Mus musculus Sec24b (SEC24 homolog B, COPII coat complex component) [Q80ZX0]

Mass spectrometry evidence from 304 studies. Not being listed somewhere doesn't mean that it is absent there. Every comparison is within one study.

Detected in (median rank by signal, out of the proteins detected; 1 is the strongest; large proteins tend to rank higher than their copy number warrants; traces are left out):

  NSC-34 cells	no. 860 of 6300 (1 study)
  preosteoclasts	no. 950 of 5600 (1 study)
  cortical astrocytes	no. 1100 of 6500 (1 study)
  immortalized macrophages	no. 600 of 1900 (1 study)
  bEnd.3 cells	no. 1000 of 5600 (1 study)
  ML-1 cells	no. 1200 of 7000 (1 study)
  CT26 cells	no. 660 of 2100 (1 study)
  Th2 cells	no. 1200 of 7200 (2 studies, 1100 to 1400)
  dendritic cells	no. 340 of 560 (1 study)
  liver endothelial cells	no. 960 of 4100 (1 study)
  somites	no. 1400 of 7500 (1 study)
  activated B cells	no. 1400 of 7800 (2 studies, 1200 to 1600)
  neocortex	no. 1200 of 5100 (1 study)
  anterior presomitic mesoderm	no. 1400 of 7500 (1 study)
  hippocampal neurons	no. 1400 of 7300 (2 studies, 1200 to 1700)
  dentate gyrus	no. 1200 of 4700 (1 study)
  podocytes	no. 1300 of 5500 (2 studies, 820 to 1700)
  lung fibroblasts	no. 1400 of 7100 (1 study)
  glomeruli	no. 1700 of 9700 (1 study)
  posterior presomitic mesoderm	no. 1500 of 7400 (1 study)
  fibroblasts	no. 1400 of 6400 (2 studies, 1200 to 1700)
  hepatoma cells	no. 1700 of 8600 (1 study)
  embryonic fibroblasts	no. 1500 of 6400 (12 studies, middle half 1300 to 1800)
  KP-1 cells	no. 1100 of 3600 (1 study)
  bone marrow monocytes	no. 1200 of 4100 (1 study)
  pancreatic islets	no. 1400 of 5900 (3 studies, 1200 to 2200)
  KPK cells	no. 1100 of 3700 (1 study)
  blood progenitor cells	no. 1700 of 8300 (1 study)
  olfactory bulb	no. 1200 of 3600 (3 studies, 1200 to 4400)
  liver sinusoidal endothelial cells	no. 1600 of 6500 (1 study)
  N9 microglia	no. 1600 of 6300 (1 study)
  LLC cells	no. 1500 of 5500 (1 study)
  LM3 cells	no. 1500 of 5800 (1 study)
  kidney medullary cells	no. 1300 of 4200 (1 study)
  B cells	no. 1700 of 6800 (2 studies, 1400 to 2000)
  gonadal white adipocytes	no. 1800 of 7600 (1 study)
  Pfa1 cells	no. 1400 of 4100 (1 study)
  thymus	no. 1900 of 8000 (1 study)
  primary myoblasts	no. 1700 of 6000 (1 study)
  primary neurons	no. 2100 of 9200 (1 study)
  CD8+ T cells	no. 1800 of 6500 (9 studies, middle half 1500 to 1800)
  mini-oocytes	no. 1700 of 6000 (1 study)
  embryonic cerebral cortex	no. 1700 of 6200 (2 studies, 1500 to 1900)
  iKras PDAC cells	no. 1600 of 5100 (1 study)
  CD4+ T cells	no. 1900 of 7100 (6 studies, 1700 to 3100)
  lung tumor-derived cells	no. 1000 of 2000 (1 study)
  head	no. 1700 of 5800 (1 study)
  bone marrow-derived macrophages	no. 1600 of 4800 (6 studies, 700 to 2200)
  cerebellum	no. 1900 of 6600 (3 studies, 1800 to 4400)
  midbrain	no. 1700 of 5100 (1 study)
  cultured microglia	no. 2000 of 7000 (1 study)
  NCU10K cells	no. 1400 of 3600 (1 study)
  thoracic aorta	no. 2100 of 7900 (1 study)
  pancreas	no. 1800 of 5300 (2 studies, 710 to 2800)
  distal colon	no. 1900 of 6000 (1 study)
  spinal cord stem cell cultures	no. 1700 of 4900 (1 study)
  reprogrammed hepatocytes	no. 1500 of 3800 (1 study)
  spleen B cells	no. 1900 of 5900 (2 studies, 1800 to 2000)
  skin fibroblasts	no. 1800 of 5400 (1 study)
  forepaw	no. 1500 of 3500 (1 study)
  bone marrow inflammatory monocytes	no. 2000 of 6700 (1 study)
  thalamus	no. 2300 of 8800 (1 study)
  cerebral cortex	no. 2100 of 7000 (5 studies, 1100 to 2200)
  ileum	no. 2000 of 6100 (1 study)
  AML cells	no. 1900 of 5600 (1 study)
  proximal colon	no. 2000 of 5900 (1 study)
  AML12 cells	no. 1700 of 4100 (1 study)
  heart left ventricle	no. 1900 of 5100 (1 study)
  cytotoxic T cells	no. 2100 of 6600 (5 studies, 2100 to 2700)
  nucleus pulposus	no. 1700 of 4300 (1 study)
  MH22a cells	no. 2100 of 6300 (1 study)
  embryo	no. 2000 of 5700 (1 study)
  naive CD8+ T cells	no. 1800 of 4700 (2 studies, 1500 to 2100)
  spleen T cells	no. 1500 of 3300 (1 study)
  alveolar type 2 cells	no. 1600 of 3700 (1 study)
  mIMCD-3 cells	no. 1800 of 4700 (1 study)
  reticulocytes	no. 1300 of 2500 (1 study)
  hippocampus	no. 2200 of 6500 (15 studies, middle half 2000 to 2500)
  NIH-3T3 cells	no. 2000 of 5400 (2 studies, 1600 to 2400)
  glomerular endothelial cells	no. 1700 of 4000 (1 study)
  lymph node T cells	no. 2300 of 7000 (1 study)
  forebrain	no. 2400 of 7600 (1 study)
  cortico-hippocampal neurons	no. 1700 of 4000 (1 study)
  colon	no. 2200 of 6100 (2 studies, 2000 to 2400)
  adipose tissue	no. 2300 of 6500 (1 study)
  Ba/F3 cells	no. 2000 of 4900 (3 studies, 1700 to 2400)
  C2C12 cells	no. 2200 of 6100 (2 studies, 2100 to 2300)
  spleen	no. 2400 of 7000 (6 studies, 880 to 3600)
  gonadal adipose tissue	no. 2300 of 6400 (1 study)
  mesangial cells	no. 1700 of 3500 (1 study)
  cortical neurons	no. 2200 of 6000 (5 studies, 1400 to 3100)
  medial prefrontal cortex	no. 1400 of 2400 (1 study)
  B16 cells	no. 2200 of 5600 (1 study)
  TtT/GF cells	no. 1300 of 2000 (1 study)
  brain endothelial cells	no. 1900 of 4300 (5 studies, 150 to 2600)
  BV-2 cells	no. 2500 of 7100 (2 studies)
  retinal progenitor cells	no. 2100 of 4700 (1 study)
  subcutaneous white adipose tissue	no. 2300 of 6100 (1 study)
  microglia	no. 2300 of 5800 (4 studies, 2000 to 3600)
  nucleus accumbens	no. 2200 of 5400 (1 study)
  brain	no. 2300 of 5800 (24 studies, middle half 2000 to 2500)
  IMG microglial cells	no. 2700 of 7700 (2 studies, 2300 to 3000)
  lung	no. 2400 of 6300 (11 studies, middle half 1500 to 2600)
  full-grown oocytes	no. 2000 of 4200 (1 study)
  cortex	no. 2200 of 5400 (2 studies, 2100 to 2400)
  pancreatic cancer cells	no. 2600 of 7100 (1 study)
  kidney glomerulus	no. 2900 of 8800 (1 study)
  back skin	no. 1900 of 3600 (1 study)
  stomach	no. 2700 of 7700 (3 studies, 2500 to 3000)
  sperm	no. 2000 of 4200 (1 study)
  prefrontal cortex	no. 2300 of 5600 (4 studies, 1500 to 3000)
  peritoneal macrophages	no. 2600 of 6800 (1 study)
  bone marrow	no. 2800 of 7600 (2 studies, 1700 to 3800)
  lung neutrophils	no. 2100 of 4200 (1 study)
  cancer-associated fibroblasts	no. 2400 of 5500 (1 study)
  testis	no. 2700 of 6600 (4 studies, 880 to 4000)
  Hoxb8-derived macrophages	no. 2400 of 5100 (2 studies, 1800 to 2900)
  spinal cord neural stem cells	no. 2400 of 5400 (1 study)
  hepatocytes	no. 2800 of 7100 (2 studies, 2100 to 3500)
  left atrium	no. 2500 of 5500 (1 study)
  brown adipose tissue	no. 1700 of 2600 (3 studies, 1400 to 2300)
  soleus muscle	no. 2400 of 5100 (2 studies, 2100 to 2800)
  pre-B cells	no. 1900 of 3100 (1 study)
  T cells	no. 2700 of 6100 (1 study)
  lineage-negative bone marrow cells	no. 2200 of 4000 (1 study)
  kidney	no. 2800 of 6600 (9 studies, middle half 2400 to 3100)
  right atrium	no. 2600 of 5500 (1 study)
  large intestine	no. 3000 of 7300 (1 study)
  liver	no. 2700 of 5700 (29 studies, middle half 2400 to 2900)
  Th17 cells	no. 2800 of 6000 (1 study)
  heart	no. 2400 of 4700 (10 studies, middle half 2200 to 2900)
  bone marrow neutrophils	no. 2200 of 3800 (2 studies, 2100 to 2300)
  neural stem cells	no. 2100 of 3400 (1 study)
  striatum	no. 2600 of 5100 (5 studies, 1800 to 4400)
  intestinal epithelial cells	no. 3100 of 7300 (1 study)
  CGR8 cells	no. 2900 of 6000 (1 study)
  pancreatic epithelial cells	no. 2800 of 5400 (1 study)
  cortical cultures	no. 2500 of 4200 (1 study)
  intestine	no. 3300 of 7600 (3 studies, 2500 to 4200)
  gastruloids	no. 2700 of 5000 (1 study)
  cardiomyocytes	no. 2900 of 5500 (1 study)
  hypothalamus	no. 3100 of 6200 (4 studies, 2200 to 3500)
  embryonic stem cells	no. 2800 of 5100 (10 studies, middle half 2500 to 3000)
  skeletal muscle	no. 2800 of 5100 (2 studies, 2500 to 3200)
  aorta	no. 2700 of 4600 (2 studies, 2300 to 3000)
  retina	no. 2700 of 4500 (3 studies, 1900 to 2800)
  osteoclasts	no. 2400 of 3400 (1 study)
  cortical cultures (Mus musculus with Human alphaherpesvirus 1)	no. 2600 of 4100 (1 study)
  peritoneal mast cells	no. 2800 of 4700 (1 study)
  peritoneal exudate cells	no. 2800 of 4700 (1 study)
  glomerulus	no. 3000 of 5300 (2 studies, 2500 to 3500)
  induced regulatory T cells	no. 2600 of 3800 (1 study)
  hematopoietic progenitor cells	no. 3400 of 6600 (1 study)
  blood basophils	no. 2600 of 3700 (1 study)
  blood myeloid cells	no. 3300 of 6000 (1 study)
  right ventricle	no. 3100 of 5000 (2 studies, 2700 to 3400)
  left ventricle	no. 3100 of 4900 (2 studies, 3000 to 3200)
  splenic red pulp macrophages	no. 3600 of 6400 (1 study)
  marginal zone B cells	no. 3200 of 4900 (1 study)
  preCFU-E bone marrow progenitors	no. 3100 of 4400 (1 study)
  splenic marginal zone B cells	no. 3200 of 4900 (1 study)
  astrocytes	no. 3700 of 6200 (1 study)
  pelvis	no. 3600 of 6100 (1 study)
  kidney tubules	no. 3800 of 6100 (2 studies, 3600 to 3900)
  neural progenitor cells	no. 4000 of 6300 (1 study)
  MIN6 cells	no. 4700 of 8300 (1 study)
  pluripotent stem cells	no. 4300 of 7000 (1 study)
  mast cells	no. 4200 of 6600 (1 study)
  forearm bone	no. 4200 of 6400 (1 study)

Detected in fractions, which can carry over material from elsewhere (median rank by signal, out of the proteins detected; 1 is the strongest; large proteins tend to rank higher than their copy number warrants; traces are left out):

  primary myoblasts, cytoplasm	no. 630 of 3800 (1 study)
  J774 macrophages, light membranes	no. 640 of 3100 (1 study)
  cerebral cortex, cytosol	no. 1500 of 8200 (1 study)
  hippocampus, cytosol	no. 1500 of 7800 (1 study)
  brain endothelial cells, extracellular vesicles	no. 1200 of 4900 (1 study)
  cerebral cortex, synaptosomes	no. 1800 of 8100 (1 study)
  gonadal white adipocytes, culture medium	no. 1700 of 6900 (1 study)
  cortical neuron soma, soma	no. 1700 of 5800 (1 study)
  hippocampus, synaptosomes	no. 2100 of 8100 (1 study)
  C2C12 cells, cytoplasm	no. 1900 of 6900 (1 study)
  lung, nuclear extract	no. 2100 of 7400 (1 study)

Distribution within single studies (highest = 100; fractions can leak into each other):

  left atrium 100, right atrium 84, right ventricle 65, left ventricle 46
  spleen 100, bone marrow 93, brain 81, gonadal adipose tissue 70, down to small intestine 41

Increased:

  epiblast-like cells differentiated for 48 h from mouse J1 embryonic stem cells vs naive mouse J1 embryonic stem cells cultured in 2i/LIF; epiblast-like cells (48 h differentiation) vs naive embryonic stem cells, both wild type: 2.2x (n=3)
  medium conditioned for 24 h by gonadal white adipose tissue adipocytes from high-fat-diet-fed mice; medium from Atg7 knockout adipocytes vs medium from wild type adipocytes, both on high-fat diet: 1.5x (n=4)
  mouse H2.35 liver epithelial cells; 10 µM remdesivir vs infected DMSO control: 1.6x (n=3)
  naive CD4+ T cells purified from spleens of mice; 24 h activation with anti-CD3/CD28 vs resting, young mice: 2.4x (n=3)
  sorted blood reticulocytes of mice; Ube2h conditional knockout (Vav1-Cre) vs wild type: 1.7x (n=3)
  sorted blood reticulocytes of mice; Maea conditional knockout (Vav1-Cre) vs wild type: 2.2x (n=2)

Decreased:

  mouse embryonic fibroblasts and early iPSC colonies during reprogramming with Yamanaka factors; CYLD-deficient vs wild-type, day 4 of reprogramming: 1.9x (n=3)
  mouse embryonic fibroblasts and early iPSC colonies during reprogramming with Yamanaka factors; day 3 vs day 0 of reprogramming, wild-type: 1.7x (n=3)
  cultured primary mouse mast cells; IL-4 and IL-33 vs untreated: 1.6x (n=4)
  cultured primary mouse mast cells; IgE, IL-4 and IL-33 vs untreated: 1.6x (n=4)
  matrix vesicles isolated from extracellular matrix of MC3T3-E1 mouse osteoblast cultures; day 21 vs day 7 of osteogenic differentiation: 1.7x (n=3)
  oocytes isolated from mouse ovaries; postnatal day 15 vs day 10: 1.6x (n=6)
  pancreatic islets of female mice; beta-cell Vps41 knockout vs floxed control: 1.6x (n=3)
  YFP-high sorted Purkinje neurons of mice; Mfn2 knockout vs control, at 8 weeks: 2x (n=3)

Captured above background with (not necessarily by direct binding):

  streptavidin pull-downs of biotinylated proteins from BV-2 mouse microglia expressing TurboID alone vs streptavidin pull-downs of biotinylated proteins from untransduced BV-2 mouse microglia; TurboID-expressing cells vs untransduced cells, both with biotin and PBS: quantified only in TurboID PBS (n=3)
  biotinylated proteins captured from hippocampal CA1 pyramidal neurons of mice; Homer1 intrabody-TurboID vs control TurboID: 6.1x (n=4)
  immunoprecipitates from mouse hippocampus extract; anti-α1 IP vs anti-Gria2/3 control IP: 2.5x (n=4)
  streptavidin pull-downs of biotinylated proteins from mouse im-PSC-C2 pancreatic fibroblasts; BirA*-LPP proximity labelling vs BirA* alone: 9x (n=3)
  streptavidin pull-downs of biotinylated proteins from mouse im-PSC-C2 pancreatic fibroblasts; BirA*-TRIP6 proximity labelling vs BirA* alone: 4.6x (n=3)
  streptavidin pull-downs of biotinylated proteins from mouse im-PSC-C2 pancreatic fibroblasts; BirA*-p130Cas proximity labelling vs BirA* alone: 2.3x (n=3)
  chromatin immunoprecipitates from formaldehyde-crosslinked lung of C57BL/6N mice; HOXA5 pull-down vs IgG control: quantified only in HOXA5 (n=4)
  immunoprecipitates from mouse olfactory bulb extract; anti-α1 IP vs anti-Gria2/3 control IP: 2x (n=4)
  pull-downs with biotinylated peptides from sciatic nerve axoplasm of mice; R3 peptide pull-down vs A3 control peptide pull-down: quantified only in R3 peptide (n=3)
  streptavidin pull-downs from somatosensory cortex of Tlx3-Cre mice (layer 5 IT neurons); PSD-targeted TurboID vs no TurboID: 3.3x (n=2)
  streptavidin pull-downs from somatosensory cortex of Sim1-Cre mice (layer 5 PT neurons); PSD-targeted TurboID vs no TurboID: 2.8x (n=2)

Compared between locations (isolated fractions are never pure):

  FACS-sorted cells from mouse embryonic stem cell-derived gastruloids; BFP-positive vs reporter-negative cells: 1.6x lower (n=3)
  heart tissue of mice; left atrium vs left ventricle: 2x higher (n=3)
  Mus musculus; liver vs brain: 1.5x lower (n=2)
  Mus musculus; liver vs brain: 1.4x lower (n=2)
  Mus musculus nuclear extract; lung vs liver, ZT7: 1.6x higher (n=3)

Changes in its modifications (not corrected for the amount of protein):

  S1207 phosphorylation (Q80ZX0): mouse 3T3-L1 adipocytes differentiated in culture; chronic insulin vs untreated, both insulin-stimulated: 1.6x lower (n=4)
  S1207 phosphorylation (Q80ZX0): quiescent primary lung fibroblasts from mice, grown to confluence in culture; 450 mOsm/l medium vs 350 mOsm/l control, both at 37 °C: 1.4x higher (n=2)
  S1207 phosphorylation (Q80ZX0): quiescent primary lung fibroblasts from mice, grown to confluence in culture; 32 °C vs 37 °C, both in 350 mOsm/l medium: 3x lower (n=2)